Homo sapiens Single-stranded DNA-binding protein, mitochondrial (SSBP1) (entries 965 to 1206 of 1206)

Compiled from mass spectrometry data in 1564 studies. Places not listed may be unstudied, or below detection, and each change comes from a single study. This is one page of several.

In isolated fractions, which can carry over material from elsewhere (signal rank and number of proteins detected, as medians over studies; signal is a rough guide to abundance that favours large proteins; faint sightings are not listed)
naive pluripotent stem cells, chromatin	rank 760 of 5600 (1 study)
kidney organoids, extracellular matrix	rank 600 of 3500 (1 study)
brain white matter, myelin	rank 710 of 4600 (1 study)
AGS cells, extracellular vesicles	rank 400 of 1400 (1 study)
IMR-5 cells, plasma membrane	rank 720 of 4500 (1 study)
MOLM-13 cells, mitochondria	rank 490 of 2100 (1 study)
THP-1 cells, culture medium	rank 480 of 2000 (1 study)
lung cancer cell lines, culture medium	rank 700 of 4100 (1 study)
U2OS cells, nucleus	rank 530 of 2300 (2 studies, 430 to 640)
BEAS-2B cells, cytoplasm	rank 690 of 3800 (1 study)
MDA-MB-231 cells, cytosol	rank 720 of 4200 (1 study)
Kelly cells, plasma membrane	rank 640 of 3400 (1 study)
HCT116 cells, membranes	rank 700 of 3800 (1 study)
iPSC-derived cardiac fibroblast matrix, decellularized extracellular matrix	rank 860 of 5700 (1 study)
C-33 A cells, cytoplasm	rank 540 of 2300 (1 study)
RPMI 8226 cells, cell surface	rank 660 of 3400 (1 study)
vascular smooth muscle cells, extracellular vesicles	rank 710 of 3900 (1 study)
angular gyrus, sarkosyl-insoluble fraction	rank 990 of 7500 (1 study)
iPSC-derived cortical neurons, insoluble fraction	rank 670 of 3200 (1 study)
cerebral cortex, microvessels	rank 930 of 6100 (1 study)
MIA PaCa-2 cells, membranes	rank 590 of 2300 (1 study)
pancreatic cancer cell lines, culture medium	rank 790 of 4100 (1 study)
HEK293 cells, polysome fractions 9-10	rank 660 of 2900 (1 study)
SK-N-AS cells, plasma membrane	rank 820 of 4400 (1 study)
metastatic melanoma tissue, extracellular vesicles	rank 980 of 6000 (1 study)
SiHa cells, cytoplasm	rank 600 of 2200 (1 study)
iPSC-derived astrocytes, extracellular vesicles (Homo sapiens with JC polyomavirus)	rank 780 of 3600 (1 study)
COLO 205 cells, culture medium	rank 620 of 2200 (1 study)
AC16 cells, extracellular vesicles	rank 600 of 2000 (1 study)
SH-SY5Y cells, cell surface	rank 640 of 2300 (1 study)
cancer-associated fibroblasts, culture medium	rank 860 of 4100 (1 study)
HT-29 cells, extracellular vesicles	rank 650 of 2300 (1 study)
COLO 205 cells, extracellular vesicles	rank 630 of 2100 (1 study)
colorectal cancer cell lines, culture medium	rank 880 of 4100 (1 study)
Jurkat cells, extracellular vesicles	rank 900 of 4100 (2 studies, 680 to 1100)
LNCaP cells, extracellular vesicles	rank 870 of 3800 (1 study)
A549 cells, late endosomes (Homo sapiens with Influenza A virus)	rank 1200 of 7200 (1 study)
lung, soluble fraction	rank 670 of 2300 (1 study)
HCT116 cells, cytoplasm	rank 850 of 3200 (1 study)
HEK293 cells, culture medium	rank 750 of 2500 (1 study)
neuroblastoma xenograft, plasma membrane	rank 990 of 4300 (1 study)
liver, low-speed pellet	rank 910 of 3600 (1 study)
brain microvascular endothelial cells, extracellular vesicles	rank 830 of 2900 (1 study)
white matter, extracellular vesicles	rank 920 of 3500 (1 study)
HEK293 cells, chromatin	rank 1000 of 4500 (1 study)
ASC52telo cells, extracellular vesicles	rank 950 of 3700 (1 study)
retina, RIPA buffer extract	rank 1100 of 4600 (1 study)
HUVEC, culture medium	rank 890 of 3100 (1 study)
SH-SY5Y cells, plasma membrane	rank 1100 of 4600 (1 study)
Huh7 cells, cytoplasm	rank 1200 of 5700 (1 study)
HEK293T cells, extracellular vesicles	rank 1100 of 4200 (1 study)
fibroblasts, organelles	rank 1400 of 6700 (1 study)
iPSC-derived astrocytes, extracellular vesicles	rank 1000 of 3600 (1 study)
fibroblasts, organelles (Homo sapiens with Murine respirovirus)	rank 1400 of 6700 (1 study)
Huh7 cells, nucleus	rank 1100 of 4200 (1 study)
hippocampus, RIPA buffer extract	rank 1100 of 4200 (1 study)
angular gyrus, Sarkosyl-soluble fraction	rank 1100 of 4000 (1 study)
cerebral cortex, synaptoneurosomes	rank 1300 of 5400 (1 study)
retinal pigment epithelium, mitochondria-enriched fraction	rank 1200 of 4100 (1 study)
SK-N-BE(2)-C cells, plasma membrane	rank 1500 of 4900 (1 study)
fibroblasts, nucleus	rank 1700 of 6600 (1 study)
fibroblasts, nucleus (Homo sapiens with Murine respirovirus)	rank 1800 of 6600 (1 study)
A549 cells, early endosomes (Homo sapiens with Influenza A virus)	rank 2100 of 7400 (1 study)

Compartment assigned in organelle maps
mitochondrion	U2OS cells, NCI-H1975 cells, NCI-H2009 cells, NCI-H727 cells, Flp-In 293 cells, MRC-5 cells, fibroblasts, HFFF2 cells, liver, HEK293 cells, SGBS adipocytes, THP-1 cells, iNeurons, iPSC-CMs, CFBE41o- cells, A549 cells

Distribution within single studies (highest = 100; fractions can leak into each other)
HCC1569 cells 100, SK-BR-3 cells 91, MCF7 cells 80, HCC1187 cells 80, down to LCC2 cells 51
JSQ-3 cells 100, SQ20B cells 79, SCC61 cells 15
HT-29 cells 100, induced pluripotent stem cells 48, RKO cells 46
embryonic stem cells 100, embryoid bodies 89, foreskin fibroblasts 57
BV-173 cells cell surface 100, SEM cells cell surface 64, TOM-1 cells cell surface 62, SUP-B15 cells cell surface 54, down to BEL-1 cells cell surface 12
HL-60 cells 100, NB4 cells 77, RS4;11 cells 70, PLB-985 cells 67, down to SET-2 cells 17
SK-MEL-3 cells 100, G-361 cells 78, A375 cells 76, SH-4 cells 59, down to RPMI-7951 cells 41
SU.86.86 cells 100, TT cells 73, KYSE-270 cells 46, COR-L24 cells 31
fractions of trophectoderm stem cells: nanovesicles 100, whole 59, extracellular vesicles 23
SK-N-AS cells 100, HEK293T cells 73, Jurkat cells 55, CAL-33 cells 49
HEK293T cells 100, HCT116 cells 62, RPE1 cells 49, U2OS cells 45
PLC/PRF/5 cells 100, HuH-1 cells 94, SNU-387 cells 90, SNU-182 cells 89, down to HLF cells 26
K562 cells 100, SK-MEL-2 cells 61, NCI-H1975 cells 48, A431 cells 39, down to LPS141 cells 16
AsPC-1 cells 100, Panc 10.05 cells 87, HPAC cells 41, PANC-1 cells 41, down to SW1990 cells 14
PLC/PRF/5 cells 100, HuH-1 cells 95, PH5CM-LTb1 cells 90, SNU-182 cells 90, down to HLF cells 26
SH-SY5Y cells 100, NLF cells 48, NBL-S cells 36
OVSAHO cells 100, KURAMOCHI cells 58, CaOV3 cells 35, ES-2 cells 33, down to SK-OV-3 cells 12
gastric tumor tissue 100, gastric tumor tissue immune cells 92, gastric tumor stroma 46
K562 cells 100, MOLM-16 cells 74, NOMO-1 cells 37
MCF10A cells 100, BT-549 cells 47, MDA-MB-231 cells 39
fractions of HEK293T cells: whole 100, REEP5-positive ER membrane vesicles 32, microsomes 26
fractions of HEK293T cells: whole 100, SEC61b-positive ER membrane vesicles 50, microsomes 31
fractions of MDA-MB-231 cells: motile vesicles 100, blebbisomes 71, large extracellular vesicles 23, small extracellular vesicles 5

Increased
22Rv1 prostate cancer cells vs benign RWPE-1 cells, both in MEM, in human 22Rv1 prostate cancer cells vs human RWPE-1 benign prostate epithelial cells: 2.2x (n=3)
vemurafenib (24 h) vs untreated, in human A375 melanoma cells: 1.8x (n=3)
ARDS vs healthy control, in sorted CD14++CD16- classical blood monocytes of adults: 5x (n=4)
primary colorectal cancer tumour vs normal colon tissue, in formalin-fixed paraffin-embedded tissue from colorectal cancer patients: 1.7x (n=16)
interferon gamma (600 ng/ml, 48 h) vs DMSO vehicle control, in colorectal cancer patient-derived organoid cells expanded in culture: 1.5x (n=3)
conversion into adipocyte-like cells vs non-converted fibroblasts, in normal human dermal fibroblasts cultured in vitro: 1.6x (n=6)
60 days of differentiation vs undifferentiated stem cells, in human neocortex-derived neuroepithelial stem cell cultures: 1.6x (n=3)
120 days of differentiation vs undifferentiated stem cells, in human neocortex-derived neuroepithelial stem cell cultures: 1.6x (n=2)
rosiglitazone vs solvent control, in adipocytes differentiated in culture from stromal vascular fraction cells of human subcutaneous adipose tissue: 1.5x (n=7)
3D bioreactor vs 2D plate culture, supermeres, in conditioned medium of human DiFi colorectal cancer cells: 4.6x (n=3)
neoplastic parenchyma vs histologically healthy acinar parenchyma, in microdissected parenchymal regions of pancreas from pancreatic ductal adenocarcinoma patients: 2.1x (n=9)
STIL vs FOXJ1-negative epithelium, in laser-microdissected epithelial cells from human fallopian tube lesions and high-grade serous carcinoma: 2x (n=8)
p53 signature vs FOXJ1-negative epithelium, in laser-microdissected epithelial cells from human fallopian tube lesions and high-grade serous carcinoma: 2x (n=5)
invasive carcinoma vs FOXJ1-negative epithelium, in laser-microdissected epithelial cells from human fallopian tube lesions and high-grade serous carcinoma: 1.7x (n=6)
5 µM FRB56 vs untreated, in patient-derived GNS166 glioma stem cells cultured as adherent neural stem cell cultures: 1.8x (n=4)
high-irradiance blue light vs dark control, in human HaCaT keratinocytes: 3.4x (n=3)
Httex1 72Q vs Httex1 16Q, in urea-soluble insoluble fraction of human HEK293 cells transfected with huntingtin exon 1 constructs: 7.1x (n=3)
hypoxia (1% O2, 1 week) vs normoxia (21% O2), in human HEK293 wild-type cells: 1.8x (n=3)
HCMV infection (72 h) vs mock, in wild-type cells, in human HFF-1 foreskin fibroblasts: 1.9x (n=4)
HCMV infection (72 h) vs mock, in ZAP knockout cells, in human HFF-1 foreskin fibroblasts: 1.6x (n=4)
MVA infection (18 h) vs mock-infected, in human HFFF-TERT telomerase-immortalised foreskin fibroblasts: 1.3x (n=2)
tangle-bearing neurons from Alzheimer's disease vs control neurons, in laser-microdissected hippocampal neurons (CA1 and subiculum) from post-mortem human brain: 1.9x (n=11)
narciclasine (24 h) vs DMSO, in human HMC3 microglial cells: 1.6x (n=3)
day 7 vs day 0 of differentiation, in human imBMEP-A immortalized bone marrow erythroid progenitor cells: 2.1x (n=8)
Inflachromene (5 days) vs untreated, in proliferative early-passage human IMR90 lung fibroblasts: 1.8x (n=3)
JC polyomavirus infection (day 21) vs mock infection, in small extracellular vesicles from the supernatant of human iPSC-derived astrocytes: 1.7x (n=4)
JC polyomavirus infection (day 28) vs mock infection, in small extracellular vesicles from the supernatant of human iPSC-derived astrocytes: 1.9x (n=4)
day 60 vs day 5 of maturation, wild type, in human iPSC-derived cardiomyocytes: 2.1x (n=3)
day 60 vs day 5 of maturation, cTnC D65A mutant, in human iPSC-derived cardiomyocytes: 1.7x (n=3)
day 5 vs day 0 of doxycycline-induced NGN3 differentiation, in human NGN3-inducible iPSC-derived neurons (NGN3m line) differentiated in culture: 1.7x (n=3)
day 7 of differentiation vs day 0 iPSCs, in human Ff-I01 iPSCs differentiated into hepatocyte-like cells in 2D culture: 1.3x (n=3)
day 13 of differentiation vs day 0 iPSCs, in human Ff-I01 iPSCs differentiated into hepatocyte-like cells in 2D culture: 1.5x (n=3)
day 17 of differentiation vs day 0 iPSCs, in human Ff-I01 iPSCs differentiated into hepatocyte-like cells in 2D culture: 2.6x (n=2)
day 21 of differentiation vs day 0 iPSCs, in human Ff-I01 iPSCs differentiated into hepatocyte-like cells in 2D culture: 1.6x (n=3)
chronic BRAF-inhibitor resistant vs parental, both DMSO-treated, in human K029A melanoma cells: 1.7x (n=3)
chromophobe renal cell carcinoma tumour vs adjacent healthy kidney tissue, in adjacent non-tumour kidney tissue from patients with chromophobe renal cell carcinoma: 3.1x (n=10)
differentiation day 2 (48 h) vs proliferating myoblasts (day -1), in immortalized human KM155C25 skeletal muscle satellite cells: 1.3x (n=3)
hepatocellular carcinoma tumor vs adjacent non-tumor tissue, in liver tissue from patients with hepatocellular carcinoma: 1.7x (n=124)
hepatocellular carcinoma tumor vs matched adjacent non-tumor tissue, in liver tissue of hepatocellular carcinoma patients: 2.3x (n=8)
hepatocellular carcinoma tumor vs adjacent non-tumorous liver, in immune cell-depleted cell pellets (tumor, hepatocyte and stromal cells) from liver tissue of patients with hepatocellular carcinoma: 2.1x (n=29)
severe alcohol-related hepatitis vs healthy liver, in RIPA-soluble protein fraction of human liver tissue: 1.7x (n=11)
LNCaP prostate cancer cells vs benign RWPE-1 cells, both in MEM, in human LNCaP prostate cancer cells vs human RWPE-1 benign prostate epithelial cells: 1.6x (n=3)
miR-200c knockout vs wild type, both treated with 5 µM doxorubicin for 6 h, in human MCF7 breast cancer cells: 1.8x (n=3)
radioresistant vs parental (radiosensitive), in human MDA-MB-231 triple-negative breast cancer cells: 3.6x (n=3)
doxycycline-induced CTTN knockdown vs uninduced, in Mel-167 circulating melanoma tumor cell line with doxycycline-inducible CTTN shRNA: 1.7x (n=3)
formalin-fixed paraffin-embedded vs fresh frozen preservation, in WHO grade I meningioma tumour tissue from patients: 2.3x (n=8)
JPH203 vs untreated, in human MIA PaCa-2 pancreatic cancer cells: 1.4x (n=3)
E14 (1 µM, 18 h) vs DMSO, in human MM.1S multiple myeloma cells: 1.8x (n=4)
100 nM crenolanib vs DMSO control, in human MOLM-14 acute myeloid leukemia cells: 1.3x (n=3)
radioresistant OE33R vs parental radiosensitive OE33P, in human OE33 oesophageal adenocarcinoma cells: 1.7x (n=4)
doxycycline-induced CDS2 knockout vs DMSO vehicle, in human OMM2.5 uveal melanoma cells expressing Cas9 with a doxycycline-inducible CDS2 sgRNA: 1.3x (n=3)
pancreatoblastoma vs normal, in formalin-fixed paraffin-embedded pancreas tissue from people: 1.9x (n=9)
day 59 duct-like organoids vs day 13 pancreatic progenitors, in pancreatic cells differentiated in vitro from human embryonic stem cell line HUES8: 1.6x (n=3)
500 nM brequinar (7 days) vs DMSO, in human PaTu-8902 pancreatic cancer cells: 1.4x (n=3)
5 uM brequinar (7 days) vs DMSO, in human PaTu-8902 pancreatic cancer cells: 1.3x (n=3)
5 uM brequinar (24 h) vs DMSO, in human PaTu-8988T pancreatic cancer cells: 1.3x (n=3)
long-term zinc treatment vs untreated, in human PC-3 prostate cancer cells: 1.9x (n=3)
signet ring carcinoma cells vs non-cancerous epithelial cells, in laser-microdissected cells from formalin-fixed prostate tissue of a patient with signet ring cell carcinoma: 1.8x (n=3)
day 18 vs day 0 of neuronal induction, 3D culture, in human ReNcell neural stem cells differentiated into neurons: 3x (n=2)
differentiation for 10 days vs undifferentiated, wild type, in human SH-SY5Y neuroblastoma cells: 1.9x (n=3)
oxaliplatin vs untreated, both with scramble siRNA, in human SW620 colorectal cancer cells: 2.7x (n=3)
oxaliplatin vs untreated, both with OGT knockdown, in human SW620 colorectal cancer cells: 1.9x (n=3)
MVA infection (12 h) vs mock-infected (12 h), in PMA-differentiated human THP-1 macrophages: 1.5x (n=2)
MVA infection with cytosine arabinoside (12 h) vs mock-infected (12 h), in PMA-differentiated human THP-1 macrophages: 1.5x (n=2)
temozolomide for 6 days vs untreated, in human U251 glioblastoma cells under continuous temozolomide treatment: 1.6x (n=5)
temozolomide for 10 days vs untreated, in human U251 glioblastoma cells under continuous temozolomide treatment: 1.5x (n=5)
TBXT-inhibiting DARPin D4 vs control DARPin E3_5, both with non-targeting sgRNA, in human UM-Chor1 chordoma cells expressing Cas9: 1.6x (n=3)
reconditioning with whole blood vs decellularized, in tissue-engineered human veins: 2.8x (n=15)
RAD23B siRNA vs non-targeting control siRNA, in etoposide-induced senescent cells, in human WI-38 fibroblasts made senescent by etoposide treatment: 1.5x (n=4)

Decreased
actinomycin D + nutlin-3a vs untreated, in human A549 lung carcinoma cells (lysate): 1.5x (n=3)
osteogenic induction for 14 days vs growth medium (day 0), mock control cells, in human ASC/TERT1 adipose-derived mesenchymal stem cells carrying an empty vector: 1.7x (n=3)
7 days storage vs immediate processing, citrate tube, in large extracellular vesicles isolated from blood plasma of healthy adults: 5.7x (n=3)
50 µM morphine (24 h) vs untreated, in extracellular vesicles released by primary human brain microvascular endothelial cells grown in culture: 3.3x (n=3)
BT-549 triple-negative breast cancer cells vs non-tumorigenic MCF-10A cells, in human BT-549 breast cancer cells vs human MCF-10A breast epithelial cells: 2x (n=9)
hESC-macrophage engraftment vs no macrophages, day 3, in engineered cardiac microtissues from human embryonic stem cell-derived cardiomyocytes and fibroblasts: 1.6x (n=7)
day 25 vs day 0 of differentiation, in human cerebral organoids derived from stem cells: 1.4x (n=4)
day 43 vs day 0 of differentiation, in human cerebral organoids derived from stem cells: 1.6x (n=4)
day 70 vs day 0 of differentiation, in human cerebral organoids derived from stem cells: 1.9x (n=4)
day 120 vs day 0 of differentiation, in human cerebral organoids derived from stem cells: 1.9x (n=4)
cortical organoids (IDMA medium) vs undifferentiated iPSCs, in 10-week cortical organoids differentiated from human induced pluripotent stem cells vs human induced pluripotent stem cells (UCLiOO017-A-1 line): 1.5x (n=3)
UVA irradiation (7 days) vs unirradiated, in primary normal human epidermal keratinocytes (NHEK) expanded in culture: 1.7x (n=3)
Barrett's esophagus vs normal esophagus, in esophageal biopsies from humans: 1.6x (n=5)
CSC-enriched spheroids in serum-free 3D culture vs adherent parental cells in serum-containing medium, in human HCT116 colorectal cancer cells: 17x (n=3)
day 12 of hepatogenic differentiation vs day 0 undifferentiated, in human induced pluripotent stem cells undergoing hepatogenic differentiation: 1.9x (n=4)
day 12 of HC3X differentiation vs day 0 undifferentiated, in human induced pluripotent stem cells undergoing hepatogenic differentiation: 1.7x (n=4)
IQGAP1 knockout vs parental, in human HFE145 gastric epithelial cells: 3.4x (n=4)
day 2 vs day 0 of neuronal differentiation, in H9 human embryonic stem cells differentiating into induced neurons by NGN2 induction: 1.3x (n=2)
day 6 vs day 0 of neuronal differentiation, in H9 human embryonic stem cells differentiating into induced neurons by NGN2 induction: 1.4x (n=2)
day 12 vs day 0 of neuronal differentiation, in H9 human embryonic stem cells differentiating into induced neurons by NGN2 induction: 1.5x (n=2)
passage 0 vs day 17 of differentiation, in human induced pluripotent stem cells differentiated into keratinocytes in culture: 1.8x (n=5)
MYLIP knockdown vs non-targeting control, in lysosomes isolated by Lyso-IP from human K562 CRISPRi cells (total lysosomal extract): 1.3x (n=3)
venetoclax (6 h) vs vehicle, in human Kasumi-1 cells: 1.4x (n=3)
100 nM CG-428 (2 h) vs DMSO, in human KM-12 colorectal cancer cells: 1.5x (n=3)
CL1-5 cell line vs CL1-0 cell line, in membrane proteins from human lung adenocarcinoma cell lines: 2.1x (n=3)
doxycycline-induced expanded PABPN1 (Ala16) vs vehicle, in insoluble fraction of human MB135 myoblasts with inducible PABPN1 Ala16: 2.8x (n=3)
TGF-β1 (10 days) vs untreated, in human MCF10A cells: 1.3x (n=2)
co-culture with neural progenitor cells vs spheroids alone, in human MCF-7 breast cancer cells FACS-sorted from 3D spheroids: 1.5x (n=4)
long-term estrogen-deprived (LTED) cells in their own estrogen-free medium vs parental cells in normal medium, in human MCF7 breast cancer cells: 1.5x (n=3)
TR-57 (150 nM, 48 h) vs DMSO vehicle, in human MDA-MB-231 triple-negative breast cancer cells: 2.7x (n=11)
MDA-MB-231 triple-negative breast cancer cells vs non-tumorigenic MCF-10A cells, in human MDA-MB-231 breast cancer cells vs human MCF-10A breast epithelial cells: 2.5x (n=9)
100 nM crenolanib vs DMSO control, in extracellular vesicles secreted by human MOLM-14 acute myeloid leukemia cells: 1.6x (n=3)
10 nM crenolanib plus 50 nM HPI-1 vs DMSO control, in extracellular vesicles secreted by human MOLM-14 acute myeloid leukemia cells: 1.7x (n=3)
differentiation time point 10 vs time point 1, in human iPSC-derived patterned motor neurons: 2.1x (n=2)
palbociclib alone (enlarged) vs palbociclib plus Torin1 for 6 days, in human RPE1 cells arrested in G1 with palbociclib: 1.4x (n=3)
periprosthetic joint infection vs non-infectious arthroplasty failure, in sonicate fluid from arthroplasty components removed at revision surgery from people: 1.5x (n=24)
TNF plus cycloheximide (24 h) vs before treatment, in culture supernatant of human THP-1 cells: 1.6x (n=4)
TNF plus Smac mimetic plus IDN-6556 (3 h) vs untreated, in culture supernatant of human U937 cells: 2.8x (n=4)
TNF plus Smac mimetic plus IDN-6556 (7 h) vs untreated, in culture supernatant of human U937 cells: 3.7x (n=4)
stage T2-T3 grade 3 vs stage Ta grade 1 tumours, in urothelial bladder cancer tissue from patients: 2.1x (n=6)

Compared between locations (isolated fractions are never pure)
embryonal carcinoma cells vs foreskin fibroblasts, in Homo sapiens: 1.7x higher (n=3)
late vs early endosomes, infected without amphotericin B, in Homo sapiens A549 cells: 2.3x higher (n=3)
anion exchange late peak vs protein extract, in guanidine-HCl extracts of thoracic aortic aneurysm tissue from patients: quantified only in Protein extract (n=4)
density fraction 7 (mitochondria-enriched EVs) vs fraction 4 (endo-lysosomal-enriched EVs), in extracellular vesicles isolated by density gradient from postmortem brain tissue of individuals with Alzheimer's disease: 3.3x higher (n=8)
density fraction 8 vs fraction 1, in extracellular vesicles isolated by density gradient from postmortem brain tissue of individuals with Alzheimer's disease: 5.6x higher (n=5)
immune-enriched vs tumor-enriched cellular neighborhood, in archival FFPE triple-negative breast cancer tissue, laser-microdissected cellular neighborhoods: 1.9x lower (n=4)
MAIT cells vs non-MAIT CD8+ T cells, in FACS-sorted T cell populations from peripheral blood of healthy adult volunteers: 1.9x higher (n=3)
membrane/organelle fraction vs cytosol, resting cells, in Homo sapiens CD4+ T cells: 4.6x higher (n=3)
nucleus vs cytoplasm in mock-infected cells, in Homo sapiens cultured cells: 2.3x higher (n=4)
cultured fibroblasts vs cultured keratinocytes, in Homo sapiens: 4.1x lower (n=5)
exomeres vs extracellular vesicle pellet, 2D culture, in conditioned medium of human DiFi colorectal cancer cells: 6.6x higher (n=3)
supermeres vs extracellular vesicle pellet, 2D culture, in conditioned medium of human DiFi colorectal cancer cells: 7x higher (n=3)
heavy EVs vs small EVs, in conditioned medium of human DiFi colorectal cancer cells grown in a 3D hollow-fiber bioreactor: quantified only in Heavy EVs (n=4)
fibroblasts vs embryonic stem cells, in Homo sapiens: 2.4x lower (n=3)
fibroblastic foci vs IPF alveoli, in laser-capture microdissected formalin-fixed lung tissue from humans: 1.6x lower (n=12)
fibroblasts vs iPSCs, in Homo sapiens: 1.4x lower (n=3)
foreskin fibroblasts vs H9 embryonic stem cells, in Homo sapiens: 1.7x lower (n=3)
foreskin fibroblasts vs HS980 embryonic stem cells, in Homo sapiens: 1.7x lower (n=3)
nuclear vs cytoplasmic fraction, mock-infected, in Homo sapiens foreskin fibroblasts: 1.6x higher (n=3)
tumor cell regions vs cancer-associated fibroblast regions, in Homo sapiens: 2.1x higher (n=3)
nuclear fraction vs cytoplasmic fraction, in Homo sapiens HEK293F cells: 2.4x lower (n=4)
microsomes vs cell lysate, in human HEK293T cells expressing cleavable epitope-tagged REEP5: 3.4x lower (n=3)
microsomes vs cell lysate, in human HEK293T cells expressing cleavable epitope-tagged SEC61b: 3.2x lower (n=3)
HepG2 cells vs PH5CH hepatocytes, in Homo sapiens: 1.7x lower (n=3)
HLE cells vs PH5CH hepatocytes, in Homo sapiens: 1.6x lower (n=3)
HT-29 cells vs iPSCs, in Homo sapiens: 2.1x higher (n=3)
Huh-7 Lunet hepatoma cells vs HEK293 cells, in Homo sapiens: 2.7x lower (n=4)
neurites vs somata, wild-type ZNF804A, in Homo sapiens iPSC-derived cortical neurons: 1.9x lower (n=5)
30,000 g pellet vs 10,000 g pellet, in extracellular vesicles from conditioned medium of human Jurkat cells: 2.5x lower (n=3)
100,000 g pellet vs 10,000 g pellet, in extracellular vesicles from conditioned medium of human Jurkat cells: 3.3x lower (n=3)
KURAMOCHI vs OVSAHO cells, in Homo sapiens: 1.7x lower (n=6)
KURAMOCHI vs NIHOVCAR3 cells, in Homo sapiens: 2x higher (n=6)
KURAMOCHI vs CAOV3 cells, in Homo sapiens: 1.6x higher (n=6)
liver sinusoidal endothelial cells vs hepatocytes, in Homo sapiens: 2x lower (n=3)
MoVes vs small EVs, in extracellular vesicles from human MDA-MB-231 breast cancer cells: 22x higher (n=3)
monocytes vs CD8+ T cells, in Homo sapiens: 1.6x lower (n=4)
hSYN1::dTomato+ neurons vs SOX2::EGFP+ progenitors at day 60, in Homo sapiens: 1.3x higher (n=3)
hSYN1::dTomato+ neurons vs SOX2::EGFP+ progenitors at day 90, in Homo sapiens: 1.3x higher (n=3)
stroma vs tumor epithelium, in Homo sapiens: 2.1x lower (n=15)
PC3 vs 22RV1 cells, both vehicle controls in full medium, in Homo sapiens: 2.5x lower (n=2)
small extracellular vesicles vs cell lysate, in human SW480 colorectal cancer cells: 43x lower (n=3)
large extracellular vesicles vs cell lysate, in human SW620 colorectal cancer cells: 46x lower (n=3)
extracellular vesicles vs whole cell lysate, in Homo sapiens trophectoderm stem cells: 2.3x lower (n=6)

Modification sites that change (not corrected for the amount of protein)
Y73 phosphotyrosine (Q04837): CRP-XL (10 µg/ml, 5 min) vs resting, in washed blood platelets from healthy adult volunteers: 1.4x lower (n=5)
Y73 phosphorylation (Q04837): imatinib-resistant ImR vs parental K562, both drug-free, in human K562 chronic myeloid leukemia cells and their imatinib-resistant derivative ImR: 4.3x higher (n=4)
Y73 phosphorylation (Q04837): imatinib vs untreated in K562, in human K562 chronic myeloid leukemia cells and their imatinib-resistant derivative ImR: 2.1x higher (n=4)